## Gallus gallus AHCYL2 – AdoHcyase_NAD domain-containing protein

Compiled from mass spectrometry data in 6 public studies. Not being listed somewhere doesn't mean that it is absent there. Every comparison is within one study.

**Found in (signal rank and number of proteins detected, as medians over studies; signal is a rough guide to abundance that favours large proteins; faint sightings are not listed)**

• brain | #1100 of 6300 (1 study)
• DT40 cells | #1200 of 6100 (1 study)
• embryonic fibroblasts | #930 of 2300 (1 study)
• chondrogenic micromass culture | #1900 of 5900 (1 study)
• midbrain | #2100 of 5800 (1 study)
• bursa of Fabricius (Gallus gallus with Reticuloendotheliosis virus) | #3100 of 5600 (1 study)

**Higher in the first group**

• chondrogenic micromass cultures from chicken embryonic limb bud chondroprogenitor cells; day 15 vs day 1 of chondrogenic culture: 1.7-fold (n=3)
• chondrogenic micromass cultures from chicken embryonic limb bud chondroprogenitor cells; day 6 vs day 1 of chondrogenic culture: 2.1-fold (n=3)